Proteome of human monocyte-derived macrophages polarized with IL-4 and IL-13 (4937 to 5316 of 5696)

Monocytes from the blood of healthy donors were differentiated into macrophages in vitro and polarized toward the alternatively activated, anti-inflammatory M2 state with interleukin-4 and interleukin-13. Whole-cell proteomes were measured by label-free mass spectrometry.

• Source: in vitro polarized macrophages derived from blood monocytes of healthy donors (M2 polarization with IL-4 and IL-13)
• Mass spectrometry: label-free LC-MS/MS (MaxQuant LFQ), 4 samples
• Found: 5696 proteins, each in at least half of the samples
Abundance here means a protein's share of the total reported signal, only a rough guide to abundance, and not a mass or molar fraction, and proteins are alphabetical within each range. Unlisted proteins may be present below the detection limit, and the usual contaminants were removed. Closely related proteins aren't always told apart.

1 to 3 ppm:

• ABCA1
• ABHD3
• ABL2
• ACTR5
• ACYP1
• ADAM15
• AFG2A
• AGTPBP1
• AK6
• AKAP1
• ALG12
• AMDHD1
• ANAPC4
• ANTXR2
• AP1AR
• AP4M1
• APBA1
• ARAP2
• ARHGEF12
• ARID3A
• ARL5B
• ARMC6
• ASDURF
• ATG101
• ATG2B
• ATPAF2
• ATRX
• AUH
• AVEN
• B3GALT6
• BAG2
• BCL7B
• BCR
• BCS1L
• BRD2
• C19orf25
• C1GALT1
• C1orf122
• C1orf50
• C3AR1
• C7orf25
• CAMSAP2
• CASC3
• CCDC127
• CCL17
• CD101
• CD1C
• CD80
• CD83
• CDC27
• CDK12
• CDK9
• CDKN1B
• CDKN2AIPNL
• CDYL
• CEP131
• CETN2
• CHCHD6
• CHD1
• CHPT1
• CIAO3
• CISD3
• CLC
• CLEC2B
• CMBL
• CNOT4
• COQ3
• COX15
• CTDSPL2
• CTSK
• CWC22
• DAXX
• DBN1
• DCAF11
• DDX20
• DDX52
• DMAC2
• DMAP1
• DNAAF10
• DNAJB4
• DOCK1
• DUS2
• DUSP22
• ECD
• ECM1
• EHMT1
• EIF2D
• EIF4EBP2
• ELL
• ELP6
• ENDOG
• EP400
• EPM2AIP1
• ERCC1
• ERCC3
• ERCC4
• EXOSC3
• FAM177A1
• FAM8A1
• FASTKD1
• FBXL15
• FBXL18
• FBXL20
• FCHSD1
• FGFR1OP2
• FGGY
• FHIP2B
• FILIP1L
• FLAD1
• FLI1
• FLYWCH2/FLYWCH1
• FNBP4
• GALNT12
• GALNT4
• GCH1
• GEMIN4
• GEMIN6
• GFM2
• GGCX
• GIMAP6
• GNA12
• GNB1L
• GNPNAT1
• GOLGA6L4/GOLGA6L19/GOLGA6L9/…
• GOLPH3L
• GPAT4
• GPATCH8
• GTF2A2/ANKRD11
• GTF3C2
• HDAC4
• HFE
• HIF1AN
• HMG20A
• HMGN5
• HPS4
• HRH1
• IFI44L
• IFITM3/IFITM2
• INIP
• INTS14
• INTS6/INTS6L
• IRF4
• IRF8
• ISCA2
• JAK3
• KAT8
• KCNN4
• KIAA0319L
• KIF13A
• KLHDC4
• LCLAT1
• LIG3
• LILRA3
• LMBRD2
• LUC7L
• LYST
• LZTFL1
• MACROD1
• MADD
• MAP2K6
• MAP3K11
• MAP3K4
• MAP3K5
• MAP4K5
• MBD1
• MED1
• MED11
• MED20
• MED22
• MED25
• MED29
• MERTK/AXL
• METTL1
• METTL2B
• MICU2
• MIER1
• MKLN1
• MORF4L1
• MRM3
• MRPL10
• MRPL21
• MRPS21
• MSRB2
• MTA1
• MTMR12
• MUL1
• MYH11
• NABP1
• NAT1
• NCDN
• NCK2
• NDE1
• NEDD4L
• NEU3
• NF1
• NFYC
• NHSL2
• NLRP2
• NME6
• NMRAL1
• NMRK1
• NOB1
• NOL7
• NUDCD3
• P4HA2
• PAK1IP1
• PAN3
• PARL
• PARS2
• PAXBP1
• PCIF1
• PDCL
• PDE3B
• PECR
• PFKFB4
• PGM2L1
• PGM5
• PHIP
• PHRF1
• PIGN
• PIGO
• PIK3R2
• PIP5K1A
• PLD2
• PLEKHB2
• POLR2K
• POMK
• PPIL2
• PPP1R11
• PPP1R37
• PPP2R1B
• PPP2R2D
• PPTC7
• PREPL
• PRKAR2B
• PROCR
• PRORP
• PSD3
• PSMG4
• PTEN
• PVALB
• QPCT
• RABL3
• RAP1GAP2
• RARRES1
• RARS2
• RBM33
• RBM38/RBM24
• RBM45
• RBM5
• RBM7
• RELL1
• RFX5
• RGCC
• RGS14
• RHOQ
• RICTOR
• RIDA
• RILPL1
• RNF130
• RNF135
• RNF149
• RNF166
• RPL7L1
• RPRD2
• RPS6KA4
• RRP8
• RSRC2
• RUBCN
• RUFY2
• RUSF1
• S100P
• SAAL1
• SBNO2/SBNO1
• SCAF1
• SCIMP
• SDHAF2
• SDR39U1
• SEC14L1
• SELENOK
• SELENON
• SETD7
• SETDB1
• SFT2D2
• SFT2D3
• SH3BP5L
• SLC12A2
• SLC23A2
• SLC25A30
• SLC2A13
• SLC2A5
• SLC30A5
• SLC30A6
• SLC35A1
• SLC49A3
• SLC6A6
• SLFN11/SLFN13
• SOS1
• SOWAHC
• SOWAHD
• SP1
• SP3
• SPATA13
• ST7
• STAT4
• STIM2
• SURF6
• SUZ12
• TAB2
• TAF10
• TEC
• TENT2
• TIAM1
• TIFA
• TJAP1
• TMCC1
• TMEM161A
• TMEM201
• TMEM222
• TMEM41A
• TMEM62
• TMTC3
• TNIP3
• TNK2
• TOE1
• TOX4
• TRAF2
• TRAF3
• TRAPPC14
• TRIM13
• TRMT1
• TRMT5
• TRMT6
• TSC22D2
• TSPAN4
• TTC17
• TTC19
• TTC27
• TTF2
• TTL
• TTYH2
• TUBB3
• TXNDC11
• TYSND1
• UACA
• UBP1
• UBR5
• UBR7
• UBTD2
• UCK2
• UQCC1
• USF1
• USP12/USP46
• USP34
• USP48
• VAMP4
• VAMP5
• VARS2
• VNN1
• VNN2
• VPS37B
• WAC
• WASHC2C
• WDR74
• WWOX
• XPO6
• YJU2
• YRDC
• YTHDF1
• ZBTB7A
• ZC3HAV1L
• ZDHHC17
• ZDHHC20
• ZFAND5
• ZFP36L2
• ZNF22
• ZNF346
• ZNF598
• ZNF622
• ZYG11B